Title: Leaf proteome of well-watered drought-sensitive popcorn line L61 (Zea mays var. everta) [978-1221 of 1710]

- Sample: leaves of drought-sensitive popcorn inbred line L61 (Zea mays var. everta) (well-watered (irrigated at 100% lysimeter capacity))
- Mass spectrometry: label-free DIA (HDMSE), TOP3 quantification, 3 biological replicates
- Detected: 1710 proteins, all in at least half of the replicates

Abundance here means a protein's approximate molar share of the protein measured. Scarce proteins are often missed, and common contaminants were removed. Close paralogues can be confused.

978. Mitochondrial dicarboxylate/tricarboxylate transporter DTC (LOC100274318)  180 ppm
979. Putative USP family protein (ZEAMMB73_Zm00001d011125)  180 ppm
980. Nucleosome assembly protein 1 (ZEAMMB73_Zm00001d011130)  180 ppm
981. Carotenoid 910(9'10')-cleavage dioxygenase 1 (ZEAMMB73_Zm00001d048373)  180 ppm
982. Retrovirus-related Pol polyprotein LINE-1 (ZEAMMB73_Zm00001d039664)  180 ppm
983. IMP dehydrogenase (ZEAMMB73_Zm00001d050130)  180 ppm
984. ATP synthase subunit d, mitochondrial (ZEAMMB73_Zm00001d031825)  180 ppm
985. Serine hydroxymethyltransferase (LOC100192461)  180 ppm
986. Inosine triphosphate pyrophosphatase (ZEAMMB73_Zm00001d032804)  180 ppm
987. Spermidine synthase 1 (LOC100282933)  180 ppm
988. Alanine--glyoxylate aminotransferase (ZEAMMB73_Zm00001d031379)  180 ppm
989. Inositol-1-monophosphatase (LOC100384405)  180 ppm
990. Succinate dehydrogenase12 (ZEAMMB73_Zm00001d033554)  180 ppm
991. 30S ribosomal protein S13 chloroplastic (ZEAMMB73_Zm00001d033665)  180 ppm
992. 4-hydroxy-tetrahydrodipicolinate reductase 2 chloroplastic (LOC100194039)  180 ppm
993. Copper-transporting ATPase PAA1 (LOC100284630)  180 ppm
994. Peptidylprolyl isomerase (LOC100282031)  180 ppm
995. Protein RAE1 (ZEAMMB73_Zm00001d024158)  180 ppm
996. Aldehyde dehydrogenase (ZEAMMB73_Zm00001d053776)  170 ppm
997. Proline--tRNA ligase cytoplasmic (ZEAMMB73_Zm00001d053196)  170 ppm
998. Guanosine nucleotide diphosphate dissociation inhibitor (ZEAMMB73_Zm00001d010251)  170 ppm
999. Purple acid phosphatase (LOC100285685)  170 ppm
1000. Glucose-6-phosphate 1-epimerase (LOC100282752)  170 ppm
1001. Thioredoxin family protein (ZEAMMB73_Zm00001d031945)  170 ppm
1002. RNA binding protein 1 (LOC100274547)  170 ppm
1003. Translocon of outer membrane of chloroplast35 (ZEAMMB73_Zm00001d028373)  170 ppm
1004. Pyruvate dehydrogenase E1 component subunit beta (ZEAMMB73_Zm00001d031659)  170 ppm
1005. Peptidylprolyl isomerase (LOC542519)  170 ppm
1006. Peroxidase (LOC100191769)  170 ppm
1007. Protein CHLORORESPIRATORY REDUCTION 6 chloroplastic (LOC100274094)  170 ppm
1008. NAD(P)H-dependent oxidoreductase (LOC100281854)  170 ppm
1009. Isocitrate dehydrogenase (ZEAMMB73_Zm00001d050965)  170 ppm
1010. Heat shock protein 90-2 (ZEAMMB73_Zm00001d031332)  170 ppm
1011. Citrate synthase (LOC100275174)  170 ppm
1012. NADPH-dependent thioredoxin reductase 3 (ZEAMMB73_Zm00001d022381)  170 ppm
1013. Proteasome subunit beta (ZEAMMB73_Zm00001d013505)  170 ppm
1014. Peptidase beta subunit (ZEAMMB73_Zm00001d048102)  170 ppm
1015. 60S ribosomal protein L3-1 (LOC100192516)  170 ppm
1016. Germin-like protein (LOC100283161)  170 ppm
1017. Insect resistance3 (ZEAMMB73_Zm00001d002065)  170 ppm
1018. Cytochrome b-c1 complex subunit Rieske, mitochondrial (LOC542550)  170 ppm
1019. Ubiquitin-fold modifier 1 (LOC100285075)  170 ppm
1020. Protein-ribulosamine 3-kinase, chloroplastic (LOC100277385)  170 ppm
1021. Luminal-binding protein 2 (ZEAMMB73_Zm00001d014993)  170 ppm
1022. Nascent polypeptide-associated complex subunit beta (LOC100422791)  170 ppm
1023. H(+)-exporting diphosphatase (LOC542328)  170 ppm
1024. NAD(P)-linked oxidoreductase superfamily protein (ZEAMMB73_Zm00001d033338)  170 ppm
1025. Betaine aldehyde dehydrogenase 2 mitochondrial (ZEAMMB73_Zm00001d050339)  160 ppm
1026. Phosphoglycolate phosphatase 1A chloroplastic (LOC100193796)  160 ppm
1027. Alba DNA/RNA-binding protein (LOC100280198)  160 ppm
1028. 3-ketoacyl-CoA thiolase 2 peroxisomal (LOC100192501)  160 ppm
1029. Delta-aminolevulinic acid dehydratase (LOC100284052)  160 ppm
1030. 50S ribosomal protein L6 (LOC100285964)  160 ppm
1031. Copper transporter (LOC103632817)  160 ppm
1032. Photosystem I assembly protein Ycf4 (ZEAMMB73_Zm00001d006402)  160 ppm
1033. L-ascorbate peroxidase (LOC100193740)  160 ppm
1034. Glutamine synthetase root isozyme 5 (GLNA5)  160 ppm
1035. Ferredoxin-thioredoxin reductase, variable chain (LOC100191544)  160 ppm
1036. PGR5-like protein 1B chloroplastic (ZEAMMB73_Zm00001d019454)  160 ppm
1037. 3-isopropylmalate dehydrogenase (LOC100284589)  160 ppm
1038. Alanine aminotransferase10 (LOC100279149)  160 ppm
1039. 40S ribosomal protein S7 (ZEAMMB73_Zm00001d042323)  160 ppm
1040. Ketol-acid reductoisomerase (LOC100193695)  160 ppm
1041. Mitochondrial import inner membrane translocase subunit Tim17/Tim22/Tim23 family protein (LOC100284326)  160 ppm
1042. Plastidal glycolate/glycerate translocator 1 chloroplastic (LOC100383166)  160 ppm
1043. Mg-protoporphyrin IX chelatase (LOC732841)  160 ppm
1044. 60S ribosomal protein L13a-1 (LOC100283655)  160 ppm
1045. Universal stress family protein (LOC100193714)  160 ppm
1046. 60S ribosomal protein L33-B (LOC100282547)  160 ppm
1047. Membrane steroid-binding protein 1 (ZEAMMB73_Zm00001d032531)  160 ppm
1048. Activator of 90 kDa heat shock protein ATPase (LOC100285670)  160 ppm
1049. Pentatricopeptide repeat-containing protein mitochondrial (ZEAMMB73_Zm00001d034865)  160 ppm
1050. [Acyl-carrier-protein] S-malonyltransferase (LOC100283964)  160 ppm
1051. Peroxidase (LOC103639086)  160 ppm
1052. Membrane steroid-binding protein 1 (LOC100280580)  160 ppm
1053. Aldo-keto reductase family 4 member C9 (LOC100194348)  160 ppm
1054. Polynucleotidyl transferase ribonuclease H-like superfamily protein (ZEAMMB73_Zm00001d011513)  160 ppm
1055. S-formylglutathione hydrolase (LOC100282053)  160 ppm
1056. Beta-glucosidase 17 (LOC103641409)  160 ppm
1057. 40S ribosomal protein S21 (LOC103630203)  160 ppm
1058. Glucose-6-phosphate isomerase (LOC100281592)  160 ppm
1059. RAN GTPase-activating protein 2 (ZEAMMB73_Zm00001d017239)  160 ppm
1060. Spermidine synthase 2 (ZEAMMB73_Zm00001d019467)  150 ppm
1061. Uncharacterized protein (ZEAMMB73_Zm00001d027944)  150 ppm
1062. Glucose-6-phosphate 1-dehydrogenase (LOC100284317)  150 ppm
1063. Acyl carrier protein (LOC100193006)  150 ppm
1064. D-fructose-1,6-bisphosphate 1-phosphohydrolase (LOC100281068)  150 ppm
1065. Inorganic diphosphatase (ZEAMMB73_Zm00001d002889)  150 ppm
1066. 40S ribosomal protein S2-1 (LOC100383062)  150 ppm
1067. Peroxidase (ZEAMMB73_Zm00001d040705)  150 ppm
1068. 12-oxo-phytodienoic acid reductase5 (ZEAMMB73_Zm00001d003584)  150 ppm
1069. Putative 14-3-3 protein (ZEAMMB73_Zm00001d031688)  150 ppm
1070. Peroxidase (LOC100283382)  150 ppm
1071. Eukaryotic initiation factor 4A (LOC100284697)  150 ppm
1072. Nucleic acid-binding OB-fold-like protein (LOC100272828)  150 ppm
1073. NAD(P)-binding Rossmann-fold superfamily protein (LOC100192036)  150 ppm
1074. Peroxidase (LOC100285899)  150 ppm
1075. 60S ribosomal protein L27 (LOC100280556)  150 ppm
1076. Mo-molybdopterin cofactor sulfurase (ZEAMMB73_Zm00001d006342)  150 ppm
1077. GTP-binding protein YPTM2 (YPTM2)  150 ppm
1078. Proteasome subunit beta (LOC100280821)  150 ppm
1079. Subtilisin-like protease SBT5.3 (LOC103626827)  150 ppm
1080. Actin-7 (LOC100273404)  150 ppm
1081. Chaperone protein ClpD chloroplastic (LOC100383653)  150 ppm
1082. Inorganic diphosphatase (ZEAMMB73_Zm00001d017770)  150 ppm
1083. AAA-type ATPase family protein (ZEAMMB73_Zm00001d029120)  150 ppm
1084. Peroxidase 1 (PER1)  150 ppm
1085. Carboxyl-terminal-processing peptidase 2 chloroplastic (LOC103627890)  150 ppm
1086. Serine hydroxymethyltransferase (ZEAMMB73_Zm00001d030859)  150 ppm
1087. Beta alanine synthase1 (LOC100283449)  150 ppm
1088. Myb-like domain-containing protein (ZEAMMB73_Zm00001d013777)  150 ppm
1089. Translocon-associated protein beta (TRAPB) family protein (ZEAMMB73_Zm00001d041569)  150 ppm
1090. Glutathione transferase (LOC541830)  150 ppm
1091. Succinate dehydrogenase [ubiquinone] iron-sulfur subunit, mitochondrial (LOC100216648)  150 ppm
1092. Glucan endo-1,3-beta-D-glucosidase (ZEAMMB73_Zm00001d013635)  140 ppm
1093. 15-cis-phytoene desaturase, chloroplastic/chromoplastic (PDS)  140 ppm
1094. Glutamate dehydrogenase (LOC100193614)  140 ppm
1095. Ureidoglycolate hydrolase (LOC100279195)  140 ppm
1096. Phosphoglycerate mutase-like protein (ZEAMMB73_Zm00001d004552)  140 ppm
1097. Double Clp-N motif-containing P-loop nucleoside triphosphate hydrolase superfamily protein (ZEAMMB73_Zm00001d025273)  140 ppm
1098. PsbP domain-containing protein 5 chloroplastic (LOC100192838)  140 ppm
1099. Nucleic acid-binding OB-fold-like protein (LOC100283737)  140 ppm
1100. 30S ribosomal protein S19, chloroplastic (A0A3B6UA96)  140 ppm
1101. Chaperonin 60 subunit beta 2 chloroplastic (LOC542185)  140 ppm
1102. Abscisic acid stress ripening3 (ZEAMMB73_Zm00001d003712)  140 ppm
1103. Uncharacterized protein (LOC100275650)  140 ppm
1104. Peroxidase 66 (PER66)  140 ppm
1105. Uncharacterized protein (A0A1X7YIH8)  140 ppm
1106. Putative subtilase family protein (ZEAMMB73_Zm00001d010179)  140 ppm
1107. Guanosine nucleotide diphosphate dissociation inhibitor (ZEAMMB73_Zm00001d005498)  140 ppm
1108. Natterin-4 (ZEAMMB73_Zm00001d004342)  140 ppm
1109. Nitrilase-like protein 2 (LOC100273413)  140 ppm
1110. Glycosyltransferase (LOC100281070)  140 ppm
1111. Acetyltransferase component of pyruvate dehydrogenase complex (LOC541781)  140 ppm
1112. 3-oxoacyl-[acyl-carrier-protein] synthase (LOC100279917)  140 ppm
1113. Mitochondrial outer membrane protein porin 4 (ZEAMMB73_Zm00001d027580)  140 ppm
1114. 50S ribosomal protein L31 (LOC100216899)  140 ppm
1115. Heme-binding-like protein chloroplastic (LOC100281259)  140 ppm
1116. Mitochondrial phosphate carrier protein 2 mitochondrial (LOC103632841)  140 ppm
1117. 2-hydroxy-3-oxopropionate reductase (ZEAMMB73_Zm00001d050810)  140 ppm
1118. Putative histone-arginine methyltransferase 1.4 (ZEAMMB73_Zm00001d022469)  140 ppm
1119. GroES-like zinc-binding alcohol dehydrogenase family protein (LOC103630457)  140 ppm
1120. Beta-galactosidase (LOC100191631)  140 ppm
1121. Peptidyl-prolyl cis-trans isomerase CYP37 chloroplastic (ZEAMMB73_Zm00001d038505)  140 ppm
1122. Non-reducing end alpha-L-arabinofuranosidase (ZEAMMB73_Zm00001d052425)  140 ppm
1123. Peptide-methionine (R)-S-oxide reductase (LOC100281999)  140 ppm
1124. Aldehyde dehydrogenase (A0A1X7YEY9)  140 ppm
1125. Pyridoxal reductase chloroplastic (ZEAMMB73_Zm00001d007858)  130 ppm
1126. Nucleic acid-binding OB-fold-like protein (LOC100283190)  130 ppm
1127. Carboxypeptidase (ZEAMMB73_Zm00001d048690)  130 ppm
1128. Threonine synthase (LOC100283397)  130 ppm
1129. Nudix hydrolase 14 chloroplastic (LOC100277024)  130 ppm
1130. Proteasome subunit alpha type (LOC100383475)  130 ppm
1131. GrpE protein homolog (LOC100272696)  130 ppm
1132. 60S ribosomal protein L4-1 (ZEAMMB73_Zm00001d013076)  130 ppm
1133. SAM domain family protein (ZEAMMB73_Zm00001d050637)  130 ppm
1134. Thioredoxin-dependent peroxiredoxin (LOC100272300)  130 ppm
1135. Pectin lyase-like superfamily protein (LOC100284797)  130 ppm
1136. Serine/arginine-rich-splicing factor SR34 (ZEAMMB73_Zm00001d047498)  130 ppm
1137. Protein TIC 21 chloroplastic (ZEAMMB73_Zm00001d046629)  130 ppm
1138. Beta-D-xylosidase 4 (LOC100279996)  130 ppm
1139. Putative elongation factor 1-gamma 2 (LOC100284862)  130 ppm
1140. Uncharacterized protein (LOC103654082)  130 ppm
1141. 60S ribosomal protein L32 (LOC100194289)  130 ppm
1142. Thioredoxin reductase (LOC100283742)  130 ppm
1143. Chloroplast processing peptidase (LOC103626952)  130 ppm
1144. Reactive Intermediate Deaminase A chloroplastic (LOC100273379)  130 ppm
1145. Protein DJ-1 homolog B (LOC100277419)  130 ppm
1146. 40S ribosomal protein S23-2 (ZEAMMB73_Zm00001d012978)  130 ppm
1147. Violaxanthin de-epoxidase (LOC100281366)  130 ppm
1148. UDP-glycosyltransferase 89B1 (LOC103645845)  130 ppm
1149. Putative cinnamyl alcohol dehydrogenase 1 (ZEAMMB73_Zm00001d045043)  130 ppm
1150. Proteasome subunit alpha type (ZEAMMB73_Zm00001d043137)  130 ppm
1151. Ras-related protein RABD2c (ZEAMMB73_Zm00001d011162)  130 ppm
1152. Ribosomal_L2_C domain-containing protein (A0A3B6UA81)  130 ppm
1153. Putative quinone-oxidoreductase homolog chloroplastic (ZEAMMB73_Zm00001d025166)  130 ppm
1154. UMP pyrophosphorylase (LOC100284489)  130 ppm
1155. Ubiquitin-conjugating enzyme E2 variant 1C (LOC100382057)  130 ppm
1156. ADP-ribosylation factor 2 (ZEAMMB73_Zm00001d052443)  130 ppm
1157. Thaumatin-like protein (ZEAMMB73_Zm00001d030694)  130 ppm
1158. Chloroplast ribulose bisphosphate carboxylase/oxygenase activase (LOC100382265)  130 ppm
1159. Acetyltransferase NSI (LOC100194006)  130 ppm
1160. NAD(P)H dehydrogenase (quinone) (LOC101027095)  130 ppm
1161. Polyadenylate-binding protein 2 (ZEAMMB73_Zm00001d005276)  130 ppm
1162. Hsp70-Hsp90 organizing protein 3 (LOC100501647)  130 ppm
1163. Protein CURVATURE THYLAKOID 1B chloroplastic (LOC100191656)  120 ppm
1164. 14-3-3-like protein (LOC100285226)  120 ppm
1165. 17.4 kDa class III heat shock protein (LOC100191598)  120 ppm
1166. Uncharacterized protein (A0A1X7YE53)  120 ppm
1167. Protein STRICTOSIDINE SYNTHASE-LIKE 6 (LOC100274166)  120 ppm
1168. Hydroxyacylglutathione hydrolase cytoplasmic (ZEAMMB73_Zm00001d029036)  120 ppm
1169. Carnitine racemase/ catalytic (LOC100284027)  120 ppm
1170. 3-hydroxyisobutyryl-CoA hydrolase-like protein 3 mitochondrial (ZEAMMB73_Zm00001d046456)  120 ppm
1171. Chaperone protein dnaJ A6 chloroplastic (ZEAMMB73_Zm00001d024635)  120 ppm
1172. S-adenosyl-L-methionine-dependent methyltransferase superfamily protein (LOC100193465)  120 ppm
1173. Putative L-ascorbate peroxidase 6 (ZEAMMB73_Zm00001d031494)  120 ppm
1174. Aldose reductase (AR4)  120 ppm
1175. 40S ribosomal protein S4-3 (ZEAMMB73_Zm00001d015817)  120 ppm
1176. Triphosphate tunel metalloenzyme 3 (ZEAMMB73_Zm00001d022531)  120 ppm
1177. Rhodanese-like domain containing protein (LOC100282634)  120 ppm
1178. Trigger factor (LOC100274034)  120 ppm
1179. OSJNBa0063G07.3-like protein (ZEAMMB73_Zm00001d049841)  120 ppm
1180. DNA binding activity2 (ZEAMMB73_Zm00001d043991)  120 ppm
1181. Photosynthetic NDH subunit of subcomplex B 4 chloroplastic (LOC100276619)  120 ppm
1182. N-acetyl-glutamate semialdehyde dehydrogenase (LOC100191877)  120 ppm
1183. ABA-responsive protein (LOC100285725)  120 ppm
1184. Elongation factor G, chloroplastic (LOC103646146)  120 ppm
1185. Phosphoenolpyruvate carboxylase 2 (CAPP2)  120 ppm
1186. Invertase cell wall4 (ZEAMMB73_Zm00001d001941)  120 ppm
1187. WPP domain-containing protein 2 (LOC100279091)  120 ppm
1188. Glycosyl hydrolase family 31 protein (ZEAMMB73_Zm00001d036608)  120 ppm
1189. NAD(P)H dehydrogenase C1 (ZEAMMB73_Zm00001d044920)  120 ppm
1190. Alpha-aminoacylpeptide hydrolase (ZEAMMB73_Zm00001d032282)  120 ppm
1191. Thiamine thiazole synthase 1, chloroplastic (THI41)  120 ppm
1192. Tropinone reductase (LOC100282692)  120 ppm
1193. CHL-CPN10 (ZEAMMB73_Zm00001d002408)  120 ppm
1194. AIR synthase (ZEAMMB73_Zm00001d037770)  120 ppm
1195. Fumarylacetoacetate (FAA) hydrolase family (LOC100272625)  120 ppm
1196. Putative aldehyde dehydrogenase MIS1 (ZEAMMB73_Zm00001d038841)  120 ppm
1197. Splicing factor, arginine/serine-rich 7 (ZEAMMB73_Zm00001d052062)  110 ppm
1198. 6,7-dimethyl-8-ribityllumazine synthase (ZEAMMB73_Zm00001d002034)  110 ppm
1199. 4-(cytidine-5'-diphospho)-2-C-methyl-D-erythritol kinase (LOC100282760)  110 ppm
1200. Uncharacterized protein (LOC100276451)  110 ppm
1201. Outer envelope pore protein 37 chloroplastic (LOC100216885)  110 ppm
1202. 4-hydroxyphenylpyruvate dioxygenase (LOC606444)  110 ppm
1203. ADP,ATP carrier protein (LOC100284305)  110 ppm
1204. Putative mitochondrial-processing peptidase subunit alpha-2 chloroplastic/mitochondrial (ZEAMMB73_Zm00001d038776)  110 ppm
1205. Acetamidase/Formamidase family protein (ZEAMMB73_Zm00001d043348)  110 ppm
1206. Dihydroflavonol-4-reductase (LOC100284846)  110 ppm
1207. Aldo-keto reductase/ oxidoreductase (ZEAMMB73_Zm00001d005346)  110 ppm
1208. 60S ribosomal protein L7-2 (ZEAMMB73_Zm00001d030114)  110 ppm
1209. SMAD/FHA domain-containing protein (ZEAMMB73_Zm00001d044666)  110 ppm
1210. DUF1995 domain-containing protein (ZEAMMB73_Zm00001d053974)  110 ppm
1211. Branched-chain-amino-acid aminotransferase (ZEAMMB73_Zm00001d029848)  110 ppm
1212. Methyl binding domain106 (mbd106)  110 ppm
1213. Peroxidase (LOC103641351)  110 ppm
1214. Calcium-binding EF-hand family protein (LOC100277079)  110 ppm
1215. Cysteine proteinases superfamily protein (LOC100281886)  110 ppm
1216. Glucose-6-phosphate 1-epimerase (LOC100282376)  110 ppm
1217. 40S ribosomal protein S16 (LOC100284613)  110 ppm
1218. Mannosylglycoprotein endo-beta-mannosidase (ZEAMMB73_Zm00001d038104)  110 ppm
1219. Late embryogenesis abundant protein group 2 (ZEAMMB73_Zm00001d034807)  110 ppm
1220. Glucose-6-phosphate isomerase (ZEAMMB73_Zm00001d005925)  110 ppm
1221. Non-cyanogenic beta-glucosidase (ZEAMMB73_Zm00001d037918)  110 ppm